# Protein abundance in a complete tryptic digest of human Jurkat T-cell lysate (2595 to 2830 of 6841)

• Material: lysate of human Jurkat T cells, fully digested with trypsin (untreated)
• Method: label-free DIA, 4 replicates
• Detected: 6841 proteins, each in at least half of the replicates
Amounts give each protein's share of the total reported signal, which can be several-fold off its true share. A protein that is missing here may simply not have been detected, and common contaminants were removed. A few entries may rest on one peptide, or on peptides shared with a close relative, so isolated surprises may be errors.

PWP1 (Periodic tryptophan protein 1 homolog): 33 ppm; ABHD17B (Alpha/beta hydrolase domain-containing protein 17B): 33 ppm; SEH1L (Nucleoporin SEH1): 33 ppm; MID1 (E3 ubiquitin-protein ligase Midline-1): 33 ppm; RNGTT (mRNA-capping enzyme): 33 ppm; NKRF (NF-kappa-B-repressing factor): 33 ppm; YY1 (Transcriptional repressor protein YY1): 33 ppm; MAP2K3 (Dual specificity mitogen-activated protein kinase kinase 3): 33 ppm; FTH1 (Ferritin heavy chain): 33 ppm; GCFC2 (Intron Large complex component GCFC2): 33 ppm; DIAPH2 (Protein diaphanous homolog 2): 33 ppm; JMJD6 (Bifunctional arginine demethylase and lysyl-hydroxylase JMJD6): 33 ppm; DHX57 (Putative ATP-dependent RNA helicase DHX57): 33 ppm; POLR3F (DNA-directed RNA polymerase III subunit RPC6): 33 ppm; GSN (Gelsolin): 33 ppm; PPP2CB (Serine/threonine-protein phosphatase 2A catalytic subunit beta isoform): 33 ppm; BNIP2 (BCL2/adenovirus E1B 19 kDa protein-interacting protein 2): 33 ppm; MRPS2 (Small ribosomal subunit protein uS2m): 33 ppm.
EPHX2 (Bifunctional epoxide hydrolase 2): 33 ppm; TRAPPC6B (Trafficking protein particle complex subunit 6B): 33 ppm; EML4 (Echinoderm microtubule-associated protein-like 4): 33 ppm; DHRS11 (Dehydrogenase/reductase SDR family member 11): 33 ppm; SURF2 (Surfeit locus protein 2): 33 ppm; LRRC20 (Leucine-rich repeat-containing protein 20): 33 ppm; TRRAP (Transformation/transcription domain-associated protein): 33 ppm; ORC2 (Origin recognition complex subunit 2): 33 ppm; DHX29 (ATP-dependent RNA helicase DHX29): 33 ppm; MRPS26 (Small ribosomal subunit protein mS26): 33 ppm; INTS14 (Integrator complex subunit 14): 33 ppm; RAB4B (Ras-related protein Rab-4B): 33 ppm; RDH11 (Retinol dehydrogenase 11): 33 ppm; TMEM33 (Transmembrane protein 33): 32 ppm; STAT6 (Signal transducer and activator of transcription 6): 32 ppm; KYAT1 (Kynurenine--oxoglutarate transaminase 1): 32 ppm; FAM91A1 (Protein FAM91A1): 32 ppm; ATRIP (ATR-interacting protein): 32 ppm.
CCDC134 (Coiled-coil domain-containing protein 134): 32 ppm; DAP3 (Small ribosomal subunit protein mS29): 32 ppm; YLPM1 (YLP motif-containing protein 1): 32 ppm; FNTB (Protein farnesyltransferase subunit beta): 32 ppm; METTL5 (rRNA N(6)-adenosine-methyltransferase METTL5): 32 ppm; TBC1D10B (TBC1 domain family member 10B): 32 ppm; RPUSD2 (Pseudouridylate synthase RPUSD2): 32 ppm; CIRBP (Cold-inducible RNA-binding protein): 32 ppm; STXBP3 (Syntaxin-binding protein 3): 32 ppm; FAM107B (Protein FAM107B): 32 ppm; FAM114A2 (Protein FAM114A2): 32 ppm; MED4 (Mediator of RNA polymerase II transcription subunit 4): 32 ppm; DHX8 (ATP-dependent RNA helicase DHX8): 32 ppm; PHKB (Phosphorylase b kinase regulatory subunit beta): 32 ppm; DDX41 (Probable ATP-dependent RNA helicase DDX41): 32 ppm; SUPV3L1 (ATP-dependent RNA helicase SUPV3L1, mitochondrial): 32 ppm; EXOC3 (Exocyst complex component 3): 32 ppm; ACTR1B (Beta-centractin): 32 ppm.
SLC4A7 (Sodium bicarbonate cotransporter 3): 32 ppm; FRYL (Protein furry homolog-like): 32 ppm; GYPC (Glycophorin-C): 32 ppm; GTF2E1 (General transcription factor IIE subunit 1): 32 ppm; SSU72 (RNA polymerase II subunit A C-terminal domain phosphatase SSU72): 32 ppm; MAD1L1 (Mitotic spindle assembly checkpoint protein MAD1): 32 ppm; SMIM24 (Small integral membrane protein 24): 32 ppm; NME2P1 (Putative nucleoside diphosphate kinase): 32 ppm; HIKESHI (Protein Hikeshi): 32 ppm; SDF2L1 (Stromal cell-derived factor 2-like protein 1): 32 ppm; DHX36 (ATP-dependent DNA/RNA helicase DHX36): 32 ppm; SMC5 (Structural maintenance of chromosomes protein 5): 32 ppm; RPS6KA5 (Ribosomal protein S6 kinase alpha-5): 32 ppm; STT3B (Dolichyl-diphosphooligosaccharide--protein glycosyltransferase subunit STT3B): 32 ppm; CTDP1 (RNA polymerase II subunit A C-terminal domain phosphatase): 32 ppm; SYNGR2 (Synaptogyrin-2): 32 ppm; FLAD1 (FAD synthase): 32 ppm; DDA1 (DET1- and DDB1-associated protein 1): 32 ppm.
ECI2 (Enoyl-CoA delta isomerase 2): 32 ppm; PPP2R5E (Serine/threonine-protein phosphatase 2A 56 kDa regulatory subunit epsilon isoform): 32 ppm; KMT2D (Histone-lysine N-methyltransferase 2D): 32 ppm; BTAF1 (TATA-binding protein-associated factor 172): 32 ppm; MVK (Mevalonate kinase): 32 ppm; DCAF15 (DDB1- and CUL4-associated factor 15): 32 ppm; TTC9C (Tetratricopeptide repeat protein 9C): 32 ppm; SORBS3 (Vinexin): 32 ppm; EXOC5 (Exocyst complex component 5): 32 ppm; RPRD2 (Regulation of nuclear pre-mRNA domain-containing protein 2): 32 ppm; PRAF2 (PRA1 family protein 2): 32 ppm; AAK1 (AP2-associated protein kinase 1): 31 ppm; COG5 (Conserved oligomeric Golgi complex subunit 5): 31 ppm; ELP5 (Elongator complex protein 5): 31 ppm; MDN1 (Midasin): 31 ppm; ANAPC7 (Anaphase-promoting complex subunit 7): 31 ppm; COA6 (Cytochrome c oxidase assembly factor 6 homolog): 31 ppm; MRPS35 (Small ribosomal subunit protein mS35): 31 ppm.
TRIM65 (E3 ubiquitin-protein ligase TRIM65): 31 ppm; TMED8 (Protein TMED8): 31 ppm; ARFIP2 (Arfaptin-2): 31 ppm; AKAP8L (A-kinase anchor protein 8-like): 31 ppm; RBBP9 (Serine hydrolase RBBP9): 31 ppm; MTR (Methionine synthase): 31 ppm; TRMT6 (tRNA (adenine(58)-N(1))-methyltransferase non-catalytic subunit TRM6): 31 ppm; INF2 (Inverted formin-2): 31 ppm; MYD88 (Myeloid differentiation primary response protein MyD88): 31 ppm; POLR2G (DNA-directed RNA polymerase II subunit RPB7): 31 ppm; PRKCB (Protein kinase C beta type): 31 ppm; TAF9 (Transcription initiation factor TFIID subunit 9): 31 ppm; DDX52 (Probable ATP-dependent RNA helicase DDX52): 31 ppm; SYNE2 (Nesprin-2): 31 ppm; MORF4L1 (Mortality factor 4-like protein 1): 31 ppm; SCRN3 (Secernin-3): 31 ppm; PTPRF (Receptor-type tyrosine-protein phosphatase F): 31 ppm; SELENOF (Selenoprotein F): 31 ppm.
BCAT2 (Branched-chain-amino-acid aminotransferase, mitochondrial): 31 ppm; PDPR (Pyruvate dehydrogenase phosphatase regulatory subunit, mitochondrial): 31 ppm; SYNJ1 (Synaptojanin-1): 31 ppm; NUP214 (Nuclear pore complex protein Nup214): 31 ppm; MSTO1 (Protein misato homolog 1): 31 ppm; RIOK2 (Serine/threonine-protein kinase RIO2): 31 ppm; POLDIP3 (Polymerase delta-interacting protein 3): 31 ppm; CBLB (E3 ubiquitin-protein ligase CBL-B): 31 ppm; RPRD1A (Regulation of nuclear pre-mRNA domain-containing protein 1A): 31 ppm; TOE1 (Target of EGR1 protein 1): 31 ppm; BUB1B (Mitotic checkpoint serine/threonine-protein kinase BUB1 beta): 31 ppm; WDR11 (WD repeat-containing protein 11): 31 ppm; CD1B (T-cell surface glycoprotein CD1b): 31 ppm; ITGA4 (Integrin alpha-4): 31 ppm; OVCA2 (Esterase OVCA2): 31 ppm; CCNK (Cyclin-K): 31 ppm; DOCK7 (Dedicator of cytokinesis protein 7): 31 ppm; GPN3 (GPN-loop GTPase 3): 31 ppm.
RABGAP1 (Rab GTPase-activating protein 1): 31 ppm; NUDT3 (Diphosphoinositol polyphosphate phosphohydrolase 1): 31 ppm; POLR2J (DNA-directed RNA polymerase II subunit RPB11-a): 30 ppm; SSR1 (Translocon-associated protein subunit alpha): 30 ppm; PLEKHA2 (Pleckstrin homology domain-containing family A member 2): 30 ppm; DUSP12 (Dual specificity protein phosphatase 12): 30 ppm; SMAD4 (Mothers against decapentaplegic homolog 4): 30 ppm; ATOX1 (Copper transport protein ATOX1): 30 ppm; COL5A1 (Collagen alpha-1(V) chain): 30 ppm; SLC1A4 (Neutral amino acid transporter A): 30 ppm; SLC25A11 (Mitochondrial 2-oxoglutarate/malate carrier protein): 30 ppm; OGA (Protein O-GlcNAcase): 30 ppm; LRRFIP2 (Leucine-rich repeat flightless-interacting protein 2): 30 ppm; LETM1 (Mitochondrial proton/calcium exchanger protein): 30 ppm; MRPS5 (Small ribosomal subunit protein uS5m): 30 ppm; LPP (Lipoma-preferred partner): 30 ppm; CHEK1 (Serine/threonine-protein kinase Chk1): 30 ppm; ABCF3 (ATP-binding cassette sub-family F member 3): 30 ppm.
NOC3L (Nucleolar complex protein 3 homolog): 30 ppm; NOL6 (Nucleolar protein 6): 30 ppm; UBE4A (Ubiquitin conjugation factor E4 A): 30 ppm; TPP1 (Tripeptidyl-peptidase 1): 30 ppm; FLI1 (Friend leukemia integration 1 transcription factor): 30 ppm; PGGT1B (Geranylgeranyl transferase type-1 subunit beta): 30 ppm; SMARCD1 (SWI/SNF-related matrix-associated actin-dependent regulator of chromatin subfamily D member 1): 30 ppm; UBE3C (Ubiquitin-protein ligase E3C): 30 ppm; ZNF598 (E3 ubiquitin-protein ligase ZNF598): 30 ppm; MFAP1 (Microfibrillar-associated protein 1): 30 ppm; BRAP (BRCA1-associated protein): 30 ppm; LZTS1 (Leucine zipper putative tumor suppressor 1): 30 ppm; OGDH (2-oxoglutarate dehydrogenase complex component E1): 30 ppm; SMARCC2 (SWI/SNF complex subunit SMARCC2): 30 ppm; MED23 (Mediator of RNA polymerase II transcription subunit 23): 30 ppm; GTF2E2 (Transcription initiation factor IIE subunit beta): 30 ppm; BLOC1S1 (Biogenesis of lysosome-related organelles complex 1 subunit 1): 30 ppm; ZNF512 (Zinc finger protein 512): 30 ppm.
CD99 (CD99 antigen): 30 ppm; PRP4K (Serine/threonine-protein kinase PRP4 homolog): 30 ppm; LDB1 (LIM domain-binding protein 1): 30 ppm; S100P (Protein S100-P): 30 ppm; MPP2 (MAGUK p55 subfamily member 2): 30 ppm; RHEB (GTP-binding protein Rheb): 30 ppm; LAMTOR1 (Ragulator complex protein LAMTOR1): 30 ppm; ITGA5 (Integrin alpha-5): 30 ppm; HLTF (Helicase-like transcription factor): 30 ppm; PRRC2A (Protein PRRC2A): 30 ppm; USP4 (Ubiquitin carboxyl-terminal hydrolase 4): 30 ppm; SKAP1 (Src kinase-associated phosphoprotein 1): 30 ppm; HMCES (Abasic site processing protein HMCES): 30 ppm; PRKCQ (Protein kinase C theta type): 30 ppm; NSDHL (Sterol-4-alpha-carboxylate 3-dehydrogenase, decarboxylating): 30 ppm; PWP2 (Periodic tryptophan protein 2 homolog): 30 ppm; CST7 (Cystatin-F): 30 ppm; NOP9 (Nucleolar protein 9): 30 ppm.
MLLT11 (Protein AF1q): 30 ppm; MAN2B1 (Lysosomal alpha-mannosidase): 30 ppm; ANKRD10 (Ankyrin repeat domain-containing protein 10): 30 ppm; SNX15 (Sorting nexin-15): 29 ppm; PLEKHA1 (Pleckstrin homology domain-containing family A member 1): 29 ppm; TAF6 (Transcription initiation factor TFIID subunit 6): 29 ppm; CNOT6L (CCR4-NOT transcription complex subunit 6-like): 29 ppm; RABL2A/RABL2B (Rab-like protein 2A): 29 ppm; DYRK1A (Dual specificity tyrosine-phosphorylation-regulated kinase 1A): 29 ppm; CSRP1 (Cysteine and glycine-rich protein 1): 29 ppm; GAK (Cyclin-G-associated kinase): 29 ppm; USP15 (Ubiquitin carboxyl-terminal hydrolase 15): 29 ppm; TTI1 (TELO2-interacting protein 1 homolog): 29 ppm; AHCYL2 (Adenosylhomocysteinase 3): 29 ppm; SUPT3H (Transcription initiation protein SPT3 homolog): 29 ppm; LIMS1 (LIM and senescent cell antigen-like-containing domain protein 1): 29 ppm; TSEN15 (tRNA-splicing endonuclease subunit Sen15): 29 ppm; VAMP7 (Vesicle-associated membrane protein 7): 29 ppm.
CEP41 (Centrosomal protein of 41 kDa): 29 ppm; ACP2 (Lysosomal acid phosphatase): 29 ppm; RASSF5 (Ras association domain-containing protein 5): 29 ppm; GOLGA3 (Golgin subfamily A member 3): 29 ppm; ZFAND1 (AN1-type zinc finger protein 1): 29 ppm; PI4K2A (Phosphatidylinositol 4-kinase type 2-alpha): 29 ppm; LAMTOR4 (Ragulator complex protein LAMTOR4): 29 ppm; MRPS9 (Small ribosomal subunit protein uS9m): 29 ppm; STK38 (Serine/threonine-protein kinase 38): 29 ppm; RING1 (E3 ubiquitin-protein ligase RING1): 29 ppm; SETD1A (Histone-lysine N-methyltransferase SETD1A): 29 ppm; PIK3C3 (Phosphatidylinositol 3-kinase catalytic subunit type 3): 29 ppm; SRPRB (Signal recognition particle receptor subunit beta): 29 ppm; CMAS (N-acylneuraminate cytidylyltransferase): 29 ppm; DDX20 (Probable ATP-dependent RNA helicase DDX20): 29 ppm; PHKG2 (Phosphorylase b kinase gamma catalytic chain, liver/testis isoform): 29 ppm; DDX27 (Probable ATP-dependent RNA helicase DDX27): 29 ppm; VPS11 (Vacuolar protein sorting-associated protein 11 homolog): 29 ppm.
HSP90AA4P (Putative heat shock protein HSP 90-alpha A4): 29 ppm; PARD6B (Partitioning defective 6 homolog beta): 29 ppm; VPS35L (VPS35 endosomal protein-sorting factor-like): 29 ppm; AKAP8 (A-kinase anchor protein 8): 29 ppm; TAF5 (Transcription initiation factor TFIID subunit 5): 29 ppm; ACSF2 (Medium-chain acyl-CoA ligase ACSF2, mitochondrial): 29 ppm; BARGIN (Bargin): 29 ppm; MIS12 (Protein MIS12 homolog): 29 ppm; TUBGCP4 (Gamma-tubulin complex component 4): 29 ppm; DERA (Deoxyribose-phosphate aldolase): 29 ppm; LLGL1 (Lethal(2) giant larvae protein homolog 1): 29 ppm; ARIH2 (E3 ubiquitin-protein ligase ARIH2): 29 ppm; VTI1A (Vesicle transport through interaction with t-SNAREs homolog 1A): 28 ppm; NDUFS2 (NADH dehydrogenase [ubiquinone] iron-sulfur protein 2, mitochondrial): 28 ppm; HK2 (Hexokinase-2): 28 ppm; SUGP1 (SURP and G-patch domain-containing protein 1): 28 ppm; BRAT1 (Integrator complex assembly factor BRAT1): 28 ppm; HIRIP3 (HIRA-interacting protein 3): 28 ppm.
NAPG (Gamma-soluble NSF attachment protein): 28 ppm; SARS2 (Serine--tRNA ligase, mitochondrial): 28 ppm.